Mus musculus Atp2c1 Calcium-transporting ATPase type 2C member 1

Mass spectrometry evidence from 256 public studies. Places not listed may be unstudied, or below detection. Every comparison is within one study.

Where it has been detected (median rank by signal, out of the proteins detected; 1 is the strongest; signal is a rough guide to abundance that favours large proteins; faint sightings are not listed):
- primary neurons [rank 490 of 9200 (1 study)]
- cortical GFP-negative cells [rank 530 of 4700 (1 study)]
- 1-cell embryo [rank 460 of 2000 (2 studies, 330 to 590)]
- 2-cell embryo [rank 450 of 1800 (2 studies, 370 to 520)]
- full-grown oocytes [rank 660 of 3200 (2 studies, 450 to 860)]
- germinal vesicle oocytes [rank 760 of 3800 (2 studies, 740 to 770)]
- 4-cell embryo [rank 540 of 1700 (4 studies, 340 to 1200)]
- metaphase II oocytes [rank 560 of 1600 (1 study)]
- 8-cell embryo [rank 630 of 1900 (4 studies, 470 to 1500)]
- late 2-cell embryo [rank 1100 of 5200 (2 studies, 980 to 1200)]
- late 1-cell embryo [rank 1100 of 5200 (2 studies, 1000 to 1200)]
- MII oocytes [rank 1100 of 5200 (3 studies, 320 to 1300)]
- mini-oocytes [rank 1400 of 6000 (1 study)]
- Purkinje cells [rank 940 of 2600 (1 study)]
- Th17 cells [rank 1500 of 6000 (1 study)]
- intestinal epithelial cells [rank 1700 of 7300 (1 study)]
- oocytes [rank 880 of 2000 (7 studies, 250 to 3100)]
- tendon [rank 960 of 2300 (1 study)]
- dentate gyrus [rank 1500 of 4700 (1 study)]
- colon epithelium (Mus musculus with Citrobacter rodentium) [rank 1700 of 6300 (1 study)]
- morula [rank 1200 of 2400 (4 studies, 680 to 2000)]
- oocytes and preimplantation embryos [rank 1200 of 2600 (1 study)]
- cortical neurons (Mus musculus with West Nile virus) [rank 1700 of 4800 (1 study)]
- colon epithelial cells [rank 2000 of 6800 (3 studies, 1900 to 2200)]
- forebrain [rank 2200 of 7600 (1 study)]
- thalamus [rank 2500 of 8800 (1 study)]
- small intestine epithelium [rank 1900 of 4900 (1 study)]
- mesangial cells [rank 1700 of 3500 (1 study)]
- B16-F10 cells [rank 2500 of 7400 (1 study)]
- cultured hippocampal neurons [rank 1900 of 4400 (1 study)]
- cortical astrocytes [rank 2400 of 6500 (1 study)]
- prefrontal cortex [rank 2400 of 6200 (3 studies, 2000 to 2800)]
- spinal cord macrophages [rank 2800 of 8400 (1 study)]
- lung neutrophils [rank 2000 of 4200 (1 study)]
- Paneth cells (Mus musculus with Salmonella enterica) [rank 2100 of 4600 (1 study)]
- gastric epithelial cells [rank 2100 of 4400 (1 study)]
- glomeruli [rank 3100 of 9700 (1 study)]
- brain endothelial cells [rank 2200 of 4900 (4 studies, 1800 to 3500)]
- bone marrow-derived dendritic cells [rank 1700 of 2900 (2 studies, 1600 to 1900)]
- cortical thymic epithelial cells [rank 1700 of 2900 (1 study)]
- cerebral cortex [rank 2700 of 7000 (5 studies, 2300 to 3900)]
- anterior presomitic mesoderm [rank 2900 of 7500 (1 study)]
- spinal cord stem cell cultures [rank 2300 of 4900 (1 study)]
- posterior presomitic mesoderm [rank 2900 of 7400 (1 study)]
- Paneth cells [rank 2300 of 4600 (1 study)]
- N9 microglia [rank 2700 of 6300 (1 study)]
- liver endothelial cells [rank 2200 of 4100 (1 study)]
- brain [rank 2600 of 6000 (22 studies, middle half 2000 to 3200)]
- liver-recruited macrophages [rank 2300 of 4600 (1 study)]
- fibroblasts [rank 3000 of 7900 (1 study)]
- bone marrow neutrophils [rank 2200 of 4200 (1 study)]
- pericytes [rank 2400 of 5000 (1 study)]
- sperm [rank 2300 of 4200 (1 study)]
- blastocyst [rank 2500 of 5100 (2 studies, 1800 to 3100)]
- glomerular endothelial cells [rank 2200 of 4000 (1 study)]
- glomerulus [rank 2700 of 6100 (3 studies, 2700 to 3900)]
- pancreatic islets [rank 3200 of 8400 (3 studies, 840 to 3500)]
- forebrain excitatory neurons [rank 2400 of 4700 (1 study)]
- NSC-34 cells [rank 2800 of 6300 (1 study)]
- cardiomyocytes [rank 2100 of 3500 (2 studies, 170 to 4100)]
- hippocampus [rank 2600 of 5200 (23 studies, middle half 2000 to 3100)]
- RAW264.7 cells [rank 2200 of 3700 (2 studies, 580 to 3800)]
- submandibular gland [rank 2300 of 3900 (1 study)]
- dorsal root ganglion [rank 3300 of 7900 (3 studies, 3100 to 3600)]
- frontal cortex [rank 2700 of 5400 (2 studies, 2500 to 2900)]
- hepatoma cells [rank 3600 of 8600 (1 study)]
- naive CD4+ T cells [rank 2600 of 4500 (1 study)]
- tenocytes [rank 3000 of 6200 (1 study)]
- cortical neurons [rank 3000 of 6000 (5 studies, 1900 to 3300)]
- hippocampal neurons [rank 3300 of 7300 (2 studies, 2700 to 4000)]
- thoracic aorta [rank 3500 of 7900 (1 study)]
- striatum [rank 3200 of 6500 (5 studies, 2500 to 4000)]
- cultured microglia [rank 3300 of 7000 (1 study)]
- retina [rank 2900 of 5400 (6 studies, 1600 to 3900)]
- splenic red pulp macrophages [rank 3200 of 6400 (1 study)]
- gonadal white adipocytes [rank 3500 of 7600 (1 study)]
- sublingual gland [rank 2500 of 3900 (1 study)]
- NIH-3T3 cells [rank 3300 of 6800 (1 study)]
- osteoclasts [rank 2400 of 3500 (1 study)]
- cortex [rank 3300 of 6700 (1 study)]
- embryo head [rank 3500 of 7400 (1 study)]
- cortico-hippocampal neurons [rank 2500 of 4000 (1 study)]
- spinal cord neural stem cells [rank 3000 of 5400 (1 study)]
- pancreatic cancer cells [rank 3400 of 7100 (1 study)]
- somites [rank 3500 of 7500 (1 study)]
- liver sinusoidal endothelial cells [rank 3400 of 6500 (1 study)]
- colon [rank 3800 of 8200 (4 studies, 2400 to 4000)]
- kidney glomerulus [rank 3900 of 8800 (1 study)]
- microglia [rank 3500 of 7000 (5 studies, 2100 to 3800)]
- activated CD4+ T cells [rank 2900 of 4600 (2 studies, 2600 to 3100)]
- cerebellum [rank 3500 of 6700 (4 studies, 2100 to 4300)]
- hippocampal CA pyramidal cell layer [rank 2600 of 3800 (1 study)]
- epididymal white adipose tissue [rank 2800 of 4400 (1 study)]
- neural retina [rank 3400 of 6200 (2 studies, 2700 to 4000)]
- intestinal organoids [rank 2900 of 4600 (1 study)]
- IMG microglial cells [rank 3800 of 7700 (2 studies, 3100 to 4500)]
- proximal colon [rank 3400 of 5900 (1 study)]
- ML-1 cells [rank 3700 of 7000 (1 study)]
- cardiac outflow tract [rank 3500 of 6200 (1 study)]
- bone marrow-derived macrophages [rank 3500 of 6300 (6 studies, 2100 to 3900)]
- peritoneal macrophages [rank 3600 of 6800 (1 study)]
- astrocytes [rank 3500 of 6200 (1 study)]
- brainstem [rank 3200 of 5000 (2 studies, 2100 to 4200)]
- kidney [rank 3900 of 7400 (7 studies, 2300 to 5000)]
- γδT17 cells [rank 3500 of 6100 (1 study)]
- diaphragm [rank 3500 of 6100 (1 study)]
- podocytes [rank 3400 of 5500 (2 studies, 2400 to 4300)]
- CD4+ T cells [rank 3900 of 7100 (3 studies, 3600 to 4900)]
- B cells [rank 3800 of 6800 (2 studies)]
- hypothalamus [rank 4000 of 7100 (3 studies, 3400 to 4100)]
- embryonic fibroblasts [rank 3900 of 6900 (12 studies, middle half 3300 to 4400)]
- spermatocytes [rank 4000 of 7000 (1 study)]
- stomach [rank 4200 of 7700 (3 studies, 3900 to 4400)]
- lung tumor [rank 3600 of 5500 (1 study)]
- hepatocytes [rank 4100 of 7100 (2 studies, 4000 to 4200)]
- pancreas [rank 4300 of 7900 (1 study)]
- skin fibroblasts [rank 3600 of 5400 (1 study)]
- skeletal muscle [rank 4300 of 7500 (2 studies, 3700 to 5000)]
- spleen [rank 4500 of 8100 (5 studies, 4000 to 4800)]
- bone marrow [rank 4400 of 7600 (2 studies, 4200 to 4500)]
- iKras PDAC cells [rank 3600 of 5100 (1 study)]
- B16 cells [rank 3700 of 5600 (1 study)]
- J774A.1 cells [rank 3900 of 5900 (1 study)]
- lung [rank 4500 of 7900 (7 studies, 2300 to 5700)]
- large intestine [rank 4300 of 7300 (1 study)]
- preosteoclasts [rank 3800 of 5600 (1 study)]
- blood myeloid cells [rank 4000 of 6000 (1 study)]
- lung fibroblasts [rank 4400 of 7100 (1 study)]
- T cells [rank 4200 of 6500 (2 studies, 4100 to 4400)]
- cytotoxic T cells [rank 4300 of 6600 (1 study)]
- liver [rank 4500 of 7200 (10 studies, middle half 4100 to 4800)]
- spermatogonia [rank 4500 of 7300 (1 study)]
- testis [rank 4900 of 8600 (1 study)]
- Hepa 1-6 cells [rank 4800 of 7800 (1 study)]
- CD8+ T cells [rank 4700 of 7400 (6 studies, 3400 to 5500)]
- embryonic stem cells [rank 4800 of 7000 (6 studies, 4100 to 5100)]
- muscle stem cells [rank 4800 of 6900 (1 study)]
- pluripotent stem cells [rank 4900 of 7000 (1 study)]
- blood progenitor cells [rank 5400 of 8300 (1 study)]
- MIN6 cells [rank 5500 of 8300 (1 study)]
- visceral adipose tissue [rank 6000 of 8700 (1 study)]
- subcutaneous adipose tissue [rank 6000 of 8700 (1 study)]

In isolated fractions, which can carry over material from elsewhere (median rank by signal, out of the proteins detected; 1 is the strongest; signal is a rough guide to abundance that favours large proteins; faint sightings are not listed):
- B16-F1R2 cells, extracellular vesicles [rank 430 of 1500 (1 study)]
- brain, membranes [rank 870 of 4300 (2 studies, 860 to 880)]
- hippocampus, synaptosomes [rank 1300 of 8100 (1 study)]
- cerebral cortex, synaptosomes [rank 1600 of 8100 (1 study)]
- hippocampus, cytosol [rank 1800 of 7800 (1 study)]
- cerebral cortex, cytosol [rank 2000 of 8200 (1 study)]
- cerebral cortex, synaptoneurosomes [rank 2600 of 8600 (1 study)]

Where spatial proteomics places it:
- plasma membrane (UniProt gives Golgi) [cortical neurons]

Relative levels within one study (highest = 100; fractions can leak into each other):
- 2-cell embryo 100, metaphase II oocytes 99, 1-cell embryo 93, 4-cell embryo 76, down to blastocyst 25
- mesangial cells 100, glomerular endothelial cells 61, podocytes 43
- brain 100, kidney 61, liver 44
- late 2-cell embryo 100, MII oocytes 99, late 1-cell embryo 96, 4-cell embryo 94, down to blastocyst 31
- cultured microglia 100, microglia 78, BV-2 cells 15
- brain 100, kidney 66, liver 52
- dorsal root ganglion 100, dorsal spinal cord 98, paw skin 60, sciatic nerve 37

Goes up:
- Compound 27 Elovl1 inhibitor (7 days) vs vehicle — membrane fraction of bone marrow cells from INR leukemic mice co-cultured with bone marrow endothelial cells — 1.6-fold (n=3)
- CD3/CD28 activation for 48 h vs non-stimulated, empty vector — primary CD4+ T cells from mice transduced with an empty vector — 1.8-fold (n=4)
- CYLD-deficient vs wild-type, day 3 of reprogramming — mouse embryonic fibroblasts and early iPSC colonies during reprogramming with Yamanaka factors — 1.6-fold (n=3)
- CYLD-deficient vs wild-type, day 4 of reprogramming — mouse embryonic fibroblasts and early iPSC colonies during reprogramming with Yamanaka factors — 1.6-fold (n=3)
- Pkd1nl/nl vs wild type — extracted fraction of kidneys from mice — quantified only in Pkd1 nl/nl (n=4)
- hepatocyte-specific Atg7 knockout vs control — cytoplasmic fraction of livers from 3-month-old C57BL/6 mice — 3.8-fold
- hepatocyte Atg7 knockout with p62 S351A vs control — cytoplasmic fraction of livers from 3-month-old C57BL/6 mice — 2.8-fold
- hepatocyte Atg7 knockout with p62 T352A vs control — cytoplasmic fraction of livers from 3-month-old C57BL/6 mice — 2.3-fold
- tirapazamine-resistant subline (kept in 5 µM tirapazamine) vs parental line — mouse MH22a hepatoma cells — 1.4-fold (n=3)
- APP NL-G-F knock-in vs wild type, 12 months old — CD11b-positive microglia isolated from cerebrum of mice — 1.5-fold (n=3)
- postnatal day 5 vs day 2 — oocytes isolated from mouse ovaries — 1.8-fold (n=6)
- postnatal day 15 vs day 10 — oocytes isolated from mouse ovaries — 2.1-fold (n=6)
- zygotene vs leptotene spermatocytes — sorted male germ cells from mouse testis — 1.6-fold (n=3)
- glutamatergic neuron-specific Fbxo7 knockout vs wild type — synaptic membrane fraction from striatum of mice — 1.7-fold (n=3)

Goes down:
- MYCi361 vs untreated, both activated — primary B cells from mouse lymph nodes — 3.1-fold (n=3)
- activated vs naive — primary B cells from mouse lymph nodes — 2-fold (n=3)
- TLR9 ligand added vs none, in Rock1 knockout B cells stimulated with anti-IgM and anti-CD40 — splenic CD23+ B cells from mice, purified and stimulated in vitro — 1.3-fold (n=4)
- blastocyst vs full-grown oocyte — blastocysts from C57BL/6J female x PWK/PhJ male mice, cultured in vitro from 8-cell embryos vs full-grown oocytes of C57BL/6J female mice — 8-fold (n=2)
- Usp30 knockout vs wild type, both restimulated with anti-CD3 for 4.5 h — in vitro activated cytotoxic T lymphocytes from mouse, maintained in IL-2 — 1.6-fold (n=4)
- day 3 vs day 0 of reprogramming, wild-type — mouse embryonic fibroblasts and early iPSC colonies during reprogramming with Yamanaka factors — 1.7-fold (n=3)
- differentiated enterocyte-like state (Wnt inhibition with IWP-2) vs crypt-like state (Wnt stimulation with CHIR99021) — mini-gut organoids grown from mouse Lgr5+ intestinal stem cells in Matrigel — 2.5-fold (n=3)
- differentiated (Wnt inhibition, IWP-2) vs crypt-like (Wnt stimulation, CHIR99021) — mini-gut organoids grown in Matrigel from mouse Lgr5+ intestinal stem cells — 2.5-fold (n=3)
- p62 T352A knock-in vs p62 wild type, both with hepatocyte Atg7 knockout — cytoplasmic fraction of livers from 3-month-old C57BL/6 mice — 1.9-fold
- 4F mini-oocytes (day 21) vs in vivo fully grown oocytes — oocyte-like cells (mini-oocytes) induced in culture from mouse embryonic stem cells vs fully grown oocytes collected from ovaries of mice — 2-fold (n=3)
- 8F mini-oocytes (day 21) vs in vivo fully grown oocytes — oocyte-like cells (mini-oocytes) induced in culture from mouse embryonic stem cells vs fully grown oocytes collected from ovaries of mice — 2.8-fold (n=3)
- Mfn2 knockout vs control, at 8 weeks — YFP-high sorted Purkinje neurons of mice — 2.5-fold (n=3)

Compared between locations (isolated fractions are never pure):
- cTECs vs mTECs — Mus musculus — 1.3-fold higher (n=3)
- kidney vs brain — Mus musculus — 1.7-fold lower (n=2)
- kidney vs brain — Mus musculus — 1.6-fold lower (n=2)
- liver vs brain — Mus musculus — 2.3-fold lower (n=2)
- liver vs brain — Mus musculus — 1.9-fold lower (n=2)
- mesangial cells vs endothelial cells — Mus musculus — 1.7-fold higher (n=5)